== Rattus norvegicus BRD4 interacting chromatin remodeling complex associated protein (Bicra) ==

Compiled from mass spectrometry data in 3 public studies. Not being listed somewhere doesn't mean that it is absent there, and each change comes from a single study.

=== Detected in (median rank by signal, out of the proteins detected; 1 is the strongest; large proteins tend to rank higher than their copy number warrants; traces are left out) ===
heart primordium; no. 4600 of 7200 (1 study)

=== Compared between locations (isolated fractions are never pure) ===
nucleus vs total lysate — Rattus norvegicus INS-1E cells — 4.9× higher (n=3)

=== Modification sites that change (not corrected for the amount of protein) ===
S757 phosphorylation (D3ZQW8): cyclosporine A (3 days) vs saline vehicle — kidney of Wistar rats — 1.7× higher (n=4)